Title: Proteins of mouse hippocampus carrying a graft of control human iPSC-derived hippocampal cells (rows 1–224 of 7639)

Hippocampal brain cells were made from induced pluripotent stem cells of a non-demented control donor and transplanted into the hippocampus of young immunodeficient RAG-2-deficient mice. The grafted region was analysed six months later. The tissue holds both human graft cells and surrounding mouse host cells, and species-specific peptides were used to tell their proteins apart, so each protein is reported as either human or mouse.

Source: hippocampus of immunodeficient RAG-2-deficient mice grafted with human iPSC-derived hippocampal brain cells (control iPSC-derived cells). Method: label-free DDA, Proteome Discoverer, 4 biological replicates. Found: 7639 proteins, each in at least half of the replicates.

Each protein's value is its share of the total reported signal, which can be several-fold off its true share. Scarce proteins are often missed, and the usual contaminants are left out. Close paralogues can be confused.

Tubulin alpha-1A chain (Tuba1a) from Mus musculus: 5%; Tubulin beta-2A chain (Tubb2a) from Mus musculus: 4.9%; Actin, cytoplasmic 2 (Actg1) from Mus musculus: 4.4%; Sodium/potassium-transporting ATPase subunit alpha-3 (ATP1A3) from Homo sapiens: 1.1%; Dihydropyrimidinase-related protein 2 (DPYSL2) from Homo sapiens: 0.93%; Spectrin alpha chain, non-erythrocytic 1 (SPTAN1) from Homo sapiens: 0.9%; 14-3-3 protein zeta/delta (Ywhaz) from Mus musculus: 0.88%; Clathrin heavy chain 1 (CLTC) from Homo sapiens: 0.79%; ATP synthase F(1) complex subunit beta, mitochondrial (ATP5F1B) from Homo sapiens: 0.78%; Glyceraldehyde-3-phosphate dehydrogenase (Gapdh) from Mus musculus: 0.77%; Heat shock cognate 71 kDa protein (HSPA8) from Homo sapiens: 0.71%; Pyruvate kinase PKM (PKM) from Homo sapiens: 0.7%; Tubulin beta-4B chain (Tubb4b) from Mus musculus: 0.69%; ATP synthase F(1) complex subunit alpha, mitochondrial (Atp5f1a) from Mus musculus: 0.67%; Tubulin beta-5 chain (Tubb5) from Mus musculus: 0.65%; ADP/ATP translocase 1 (Slc25a4) from Mus musculus: 0.63%; Dihydropyrimidinase-related protein 3 (DPYSL3) from Homo sapiens: 0.62%; Tubulin beta-3 chain (TUBB3) from Homo sapiens: 0.62%; Spectrin beta chain, non-erythrocytic 1 (SPTBN1) from Homo sapiens: 0.61%; Fructose-bisphosphate aldolase A (Aldoa) from Mus musculus: 0.6%; Heat shock protein HSP 90-alpha (HSP90AA1) from Homo sapiens: 0.59%; Creatine kinase B-type (Ckb) from Mus musculus: 0.56%; Glial fibrillary acidic protein (GFAP) from Homo sapiens: 0.55%.
Glyceraldehyde-3-phosphate dehydrogenase (GAPDH) from Homo sapiens: 0.55%; Phosphoglycerate kinase 1 (PGK1) from Homo sapiens: 0.52%; Elongation factor 1-alpha 2 (Eef1a2) from Mus musculus: 0.52%; Microtubule-associated protein 1B (MAP1B) from Homo sapiens: 0.51%; Cytoplasmic dynein 1 heavy chain 1 (DYNC1H1) from Homo sapiens: 0.49%; Alpha-enolase (ENO1) from Homo sapiens: 0.46%; Malate dehydrogenase, mitochondrial (Mdh2) from Mus musculus: 0.45%; Microtubule-associated protein 2 (MAP2) from Homo sapiens: 0.44%; Histone H4 (H4c1) from Mus musculus: 0.44%; Guanine nucleotide-binding protein G(o) subunit alpha (GNAO1) from Homo sapiens: 0.42%; Dihydropyrimidinase-related protein 1 (CRMP1) from Homo sapiens: 0.42%; Vimentin (VIM) from Homo sapiens: 0.4%; Tenascin (TNC) from Homo sapiens: 0.39%; Hexokinase-1 (HK1) from Homo sapiens: 0.38%; Histone H2B type 1-B (H2bc3) from Mus musculus: 0.38%; Myelin basic protein (Mbp) from Mus musculus: 0.36%; Aconitate hydratase, mitochondrial (ACO2) from Homo sapiens: 0.34%; 60 kDa heat shock protein, mitochondrial (Hspd1) from Mus musculus: 0.34%; Synapsin-1 (SYN1) from Homo sapiens: 0.34%; Syntaxin-binding protein 1 (Stxbp1) from Mus musculus: 0.33%; Myelin proteolipid protein (Plp1) from Mus musculus: 0.31%; Phosphatidylethanolamine-binding protein 1 (PEBP1) from Homo sapiens: 0.3%; Malate dehydrogenase, cytoplasmic (MDH1) from Homo sapiens: 0.3%.
Triosephosphate isomerase (TPI1) from Homo sapiens: 0.3%; Contactin-1 (CNTN1) from Homo sapiens: 0.3%; Dihydropyrimidinase-related protein 5 (DPYSL5) from Homo sapiens: 0.3%; Cofilin-1 (CFL1) from Homo sapiens: 0.29%; L-lactate dehydrogenase B chain (LDHB) from Homo sapiens: 0.29%; Calcium/calmodulin-dependent protein kinase type II subunit beta (Camk2b) from Mus musculus: 0.29%; Neurofilament medium polypeptide (NEFM) from Homo sapiens: 0.29%; Ubiquitin carboxyl-terminal hydrolase isozyme L1 (Uchl1) from Mus musculus: 0.28%; Excitatory amino acid transporter 2 (Slc1a2) from Mus musculus: 0.28%; Tubulin alpha-4A chain (Tuba4a) from Mus musculus: 0.27%; Actin, aortic smooth muscle (Acta2) from Mus musculus: 0.27%; Ubiquitin-like modifier-activating enzyme 1 (UBA1) from Homo sapiens: 0.27%; Neuromodulin (GAP43) from Homo sapiens: 0.27%; 14-3-3 protein beta/alpha (YWHAB) from Homo sapiens: 0.27%; Alpha-internexin (INA) from Homo sapiens: 0.26%; 14-3-3 protein epsilon (Ywhae) from Mus musculus: 0.26%; Heat shock protein HSP 90-beta (HSP90AB1) from Homo sapiens: 0.26%; Sodium/potassium-transporting ATPase subunit beta-1 (Atp1b1) from Mus musculus: 0.26%; Dynamin-1 (DNM1) from Homo sapiens: 0.24%; 14-3-3 protein gamma (Ywhag) from Mus musculus: 0.24%; Heat shock 70 kDa protein 1B (HSPA1B) from Homo sapiens: 0.24%; Vesicle-fusing ATPase (Nsf) from Mus musculus: 0.24%; Non-selective voltage-gated ion channel VDAC1 (Vdac1) from Mus musculus: 0.23%.
Calcium/calmodulin-dependent protein kinase type II subunit alpha (Camk2a) from Mus musculus: 0.23%; Brain acid soluble protein 1 (BASP1) from Homo sapiens: 0.22%; Sodium/potassium-transporting ATPase subunit alpha-2 (Atp1a2) from Mus musculus: 0.22%; Ankyrin-2 (ANK2) from Homo sapiens: 0.22%; Microtubule-associated protein tau (MAPT) from Homo sapiens: 0.22%; Rab GDP dissociation inhibitor beta (GDI2) from Homo sapiens: 0.22%; Peptidyl-prolyl cis-trans isomerase A (Ppia) from Mus musculus: 0.22%; Phosphoglycerate mutase 1 (PGAM1) from Homo sapiens: 0.22%; Guanine nucleotide-binding protein G(I)/G(S)/G(T) subunit beta-2 (Gnb2) from Mus musculus: 0.22%; V-type proton ATPase catalytic subunit A (ATP6V1A) from Homo sapiens: 0.21%; Histone H2AX (H2ax) from Mus musculus: 0.2%; Peroxiredoxin-2 (PRDX2) from Homo sapiens: 0.2%; 14-3-3 protein theta (YWHAQ) from Homo sapiens: 0.2%; 2',3'-cyclic-nucleotide 3'-phosphodiesterase (Cnp) from Mus musculus: 0.2%; Elongation factor 1-alpha 1 (Eef1a1) from Mus musculus: 0.19%; Tubulin beta-4A chain (Tubb4a) from Mus musculus: 0.19%; Histone H3.1 (H3c1) from Mus musculus: 0.19%; Gamma-enolase (Eno2) from Mus musculus: 0.19%; Neurofilament light polypeptide (NEFL) from Homo sapiens: 0.19%; Rab GDP dissociation inhibitor alpha (GDI1) from Homo sapiens: 0.19%; Cytochrome c (CYCS) from Homo sapiens: 0.18%; Transitional endoplasmic reticulum ATPase (Vcp) from Mus musculus: 0.18%; V-type proton ATPase subunit B, brain isoform (ATP6V1B2) from Homo sapiens: 0.18%.
Heterogeneous nuclear ribonucleoproteins A2/B1 (Hnrnpa2b1) from Mus musculus: 0.18%; AP-2 complex subunit beta (Ap2b1) from Mus musculus: 0.18%; Neural cell adhesion molecule 1 (NCAM1) from Homo sapiens: 0.17%; Prohibitin 1 (PHB1) from Homo sapiens: 0.17%; Serine/threonine-protein phosphatase 2A 65 kDa regulatory subunit A alpha isoform (PPP2R1A) from Homo sapiens: 0.17%; Neural cell adhesion molecule 1 (Ncam1) from Mus musculus: 0.17%; Citrate synthase, mitochondrial (CS) from Homo sapiens: 0.17%; Ubiquitin carboxyl-terminal hydrolase isozyme L1 (UCHL1) from Homo sapiens: 0.17%; Fructose-bisphosphate aldolase C (ALDOC) from Homo sapiens: 0.16%; Elongation factor 2 (EEF2) from Homo sapiens: 0.16%; Peroxiredoxin-1 (PRDX1) from Homo sapiens: 0.16%; Aspartate aminotransferase, mitochondrial (Got2) from Mus musculus: 0.16%; Sodium/potassium-transporting ATPase subunit alpha-1 (ATP1A1) from Homo sapiens: 0.16%; Creatine kinase B-type (CKB) from Homo sapiens: 0.16%; Guanine nucleotide-binding protein G(I)/G(S)/G(T) subunit beta-1 (Gnb1) from Mus musculus: 0.15%; ADP-ribosylation factor 3 (Arf3) from Mus musculus: 0.15%; Plasma membrane calcium-transporting ATPase 1 (ATP2B1) from Homo sapiens: 0.15%; ATP synthase peripheral stalk subunit b, mitochondrial (ATP5PB) from Homo sapiens: 0.15%; Stress-70 protein, mitochondrial (HSPA9) from Homo sapiens: 0.15%; ADP/ATP translocase 3 (SLC25A6) from Homo sapiens: 0.14%; Creatine kinase U-type, mitochondrial (Ckmt1) from Mus musculus: 0.14%; Hemoglobin subunit beta-1 (Hbb-b1) from Mus musculus: 0.14%; Glial fibrillary acidic protein (Gfap) from Mus musculus: 0.14%.
Ubiquitin-ribosomal protein eL40 fusion protein (Uba52) from Mus musculus: 0.14%; Plectin (PLEC) from Homo sapiens: 0.14%; Non-selective voltage-gated ion channel VDAC2 (VDAC2) from Homo sapiens: 0.14%; Neurocan core protein (NCAN) from Homo sapiens: 0.14%; Glutamine synthetase (Glul) from Mus musculus: 0.14%; Solute carrier family 25 member 3 (Slc25a3) from Mus musculus: 0.14%; Histone H2A type 3 (H2ac25) from Mus musculus: 0.13%; Myosin-10 (MYH10) from Homo sapiens: 0.13%; Alpha-enolase (Eno1) from Mus musculus: 0.13%; Cullin-associated NEDD8-dissociated protein 1 (CAND1) from Homo sapiens: 0.13%; Succinyl-CoA:3-ketoacid coenzyme A transferase 1, mitochondrial (OXCT1) from Homo sapiens: 0.13%; Serotransferrin (Tf) from Mus musculus: 0.13%; Transketolase (TKT) from Homo sapiens: 0.13%; Parkinson disease protein 7 (PARK7) from Homo sapiens: 0.13%; AP-2 complex subunit alpha-1 (Ap2a1) from Mus musculus: 0.13%; Malate dehydrogenase, mitochondrial (MDH2) from Homo sapiens: 0.13%; Guanine deaminase (GDA) from Homo sapiens: 0.12%; Synaptotagmin-1 (Syt1) from Mus musculus: 0.12%; Reticulon-4 (RTN4) from Homo sapiens: 0.12%; Tubulin alpha-1C chain (TUBA1C) from Homo sapiens: 0.12%; Fascin (FSCN1) from Homo sapiens: 0.12%; Protein phosphatase 3 catalytic subunit alpha (Ppp3ca) from Mus musculus: 0.12%; Synapsin-2 (Syn2) from Mus musculus: 0.12%.
Endoplasmic reticulum chaperone BiP (HSPA5) from Homo sapiens: 0.12%; Septin-7 (SEPTIN7) from Homo sapiens: 0.11%; Aspartate aminotransferase, cytoplasmic (Got1) from Mus musculus: 0.11%; Fatty acid synthase (FASN) from Homo sapiens: 0.11%; Moesin (Msn) from Mus musculus: 0.11%; Nucleoside diphosphate kinase B (NME2) from Homo sapiens: 0.11%; S-adenosylhomocysteine hydrolase-like protein 1 (Ahcyl1) from Mus musculus: 0.11%; Endoplasmin (HSP90B1) from Homo sapiens: 0.11%; Neuronal membrane glycoprotein M6-a (Gpm6a) from Mus musculus: 0.11%; Spectrin beta chain, non-erythrocytic 2 (SPTBN2) from Homo sapiens: 0.11%; Alpha-synuclein (Snca) from Mus musculus: 0.11%; Glutamate dehydrogenase 1, mitochondrial (Glud1) from Mus musculus: 0.11%; Hemoglobin subunit alpha (Hba) from Mus musculus: 0.11%; Myristoylated alanine-rich C-kinase substrate (MARCKS) from Homo sapiens: 0.11%; ATP-dependent 6-phosphofructokinase, platelet type (PFKP) from Homo sapiens: 0.11%; Stathmin (STMN1) from Homo sapiens: 0.11%; Dynamin-1-like protein (DNM1L) from Homo sapiens: 0.1%; Heterogeneous nuclear ribonucleoprotein K (HNRNPK) from Homo sapiens: 0.1%; 14-3-3 protein eta (Ywhah) from Mus musculus: 0.1%; Collagen alpha-3(VI) chain (COL6A3) from Homo sapiens: 0.1%; Fatty acid-binding protein, heart (FABP3) from Homo sapiens: 0.1%; Alpha-centractin (Actr1a) from Mus musculus: 0.1%; Pyruvate dehydrogenase E1 component subunit alpha, somatic form, mitochondrial (PDHA1) from Homo sapiens: 0.1%.
Mitochondrial glutamate carrier 1 (Slc25a22) from Mus musculus: 0.1%; Isocitrate dehydrogenase [NAD] subunit alpha, mitochondrial (IDH3A) from Homo sapiens: 0.1%; Elongation factor Tu, mitochondrial (TUFM) from Homo sapiens: 0.099%; Ras-related protein Rab-14 (Rab14) from Mus musculus: 0.098%; Dihydropyrimidinase-related protein 4 (DPYSL4) from Homo sapiens: 0.098%; AP-2 complex subunit mu (Ap2m1) from Mus musculus: 0.097%; Ras-related protein Rab-3A (Rab3a) from Mus musculus: 0.097%; Glucose-6-phosphate isomerase (Gpi) from Mus musculus: 0.094%; Isocitrate dehydrogenase [NADP], mitochondrial (IDH2) from Homo sapiens: 0.093%; Cytochrome b-c1 complex subunit 1, mitochondrial (UQCRC1) from Homo sapiens: 0.091%; Heat shock 70 kDa protein 4 (HSPA4) from Homo sapiens: 0.09%; Vesicular integral-membrane protein VIP36 (LMAN2) from Homo sapiens: 0.09%; Mitochondrial 2-oxoglutarate/malate carrier protein (Slc25a11) from Mus musculus: 0.09%; NAD(P) transhydrogenase, mitochondrial (NNT) from Homo sapiens: 0.09%; Serine/threonine-protein kinase DCLK1 (DCLK1) from Homo sapiens: 0.089%; V-type proton ATPase 116 kDa subunit a 1 (ATP6V0A1) from Homo sapiens: 0.089%; WD repeat-containing protein 1 (Wdr1) from Mus musculus: 0.089%; NADH-ubiquinone oxidoreductase 75 kDa subunit, mitochondrial (NDUFS1) from Homo sapiens: 0.088%; Glutaminase kidney isoform, mitochondrial (GLS) from Homo sapiens: 0.088%; Protein disulfide-isomerase A3 (PDIA3) from Homo sapiens: 0.087%; Septin-5 (Septin5) from Mus musculus: 0.087%; Non-selective voltage-gated ion channel VDAC3 (VDAC3) from Homo sapiens: 0.087%; Actin-related protein 3 (ACTR3) from Homo sapiens: 0.087%.
Microtubule-associated protein 1A (Map1a) from Mus musculus: 0.087%; Unconventional myosin-Va (MYO5A) from Homo sapiens: 0.086%; Glucose-6-phosphate isomerase (GPI) from Homo sapiens: 0.086%; Annexin A5 (ANXA5) from Homo sapiens: 0.085%; ADP/ATP translocase 2 (SLC25A5) from Homo sapiens: 0.085%; Superoxide dismutase [Cu-Zn] (SOD1) from Homo sapiens: 0.085%; 10 kDa heat shock protein, mitochondrial (HSPE1) from Homo sapiens: 0.084%; Neurochondrin (Ncdn) from Mus musculus: 0.084%; Beta-soluble NSF attachment protein (Napb) from Mus musculus: 0.084%; T-complex protein 1 subunit epsilon (CCT5) from Homo sapiens: 0.083%; Alpha-adducin (ADD1) from Homo sapiens: 0.082%; Puromycin-sensitive aminopeptidase (NPEPPS) from Homo sapiens: 0.081%; Tropomyosin alpha-3 chain (TPM3) from Homo sapiens: 0.081%; Ras-related protein Rab-1A (Rab1a) from Mus musculus: 0.081%; Clathrin coat assembly protein AP180 (Snap91) from Mus musculus: 0.08%; Splicing factor, proline- and glutamine-rich (SFPQ) from Homo sapiens: 0.08%; Syntaxin-1B (Stx1b) from Mus musculus: 0.079%; T-complex protein 1 subunit eta (CCT7) from Homo sapiens: 0.079%; Histone H1.2 (H1-2) from Homo sapiens: 0.079%; Receptor-type tyrosine-protein phosphatase zeta (PTPRZ1) from Homo sapiens: 0.079%; Inositol polyphosphate 1-phosphatase (INPP1) from Homo sapiens: 0.079%; Glycogen phosphorylase, brain form (PYGB) from Homo sapiens: 0.077%; Fatty acid-binding protein 5 (FABP5) from Homo sapiens: 0.077%.
N(G),N(G)-dimethylarginine dimethylaminohydrolase 1 (DDAH1) from Homo sapiens: 0.077%; Beta-adducin (ADD2) from Homo sapiens: 0.075%; Tubulin beta-2B chain (Tubb2b) from Mus musculus: 0.075%; T-complex protein 1 subunit gamma (CCT3) from Homo sapiens: 0.075%; T-complex protein 1 subunit beta (CCT2) from Homo sapiens: 0.075%; Endophilin-A1 (SH3GL2) from Homo sapiens: 0.075%; Excitatory amino acid transporter 2 (SLC1A2) from Homo sapiens: 0.075%; Vacuolar protein sorting-associated protein 35 (Vps35) from Mus musculus: 0.074%; Annexin A6 (ANXA6) from Homo sapiens: 0.074%; Neuronal-specific septin-3 (Septin3) from Mus musculus: 0.074%; Fumarate hydratase, mitochondrial (FH) from Homo sapiens: 0.073%; Drebrin (DBN1) from Homo sapiens: 0.073%; Calreticulin (Calr) from Mus musculus: 0.073%; Succinate--CoA ligase [ADP-forming] subunit beta, mitochondrial (SUCLA2) from Homo sapiens: 0.072%; F-actin-capping protein subunit beta (Capzb) from Mus musculus: 0.072%; V-type proton ATPase subunit E 1 (ATP6V1E1) from Homo sapiens: 0.072%; Elongation factor 1-gamma (EEF1G) from Homo sapiens: 0.07%.

Tubulins, actin, spectrins, the neuronal sodium pump ATP1A3 and the collapsin response mediator proteins (DPYSL2, DPYSL3, CRMP1) rank highly, which fits neural tissue rich in growing axons. Human GFAP, vimentin and tenascin point to immature astroglia within the graft, while myelin basic protein and proteolipid protein are mouse host proteins from surrounding white matter. The four grafted mice all received cells from the same control iPSC line, so the human proteins come from a single donor.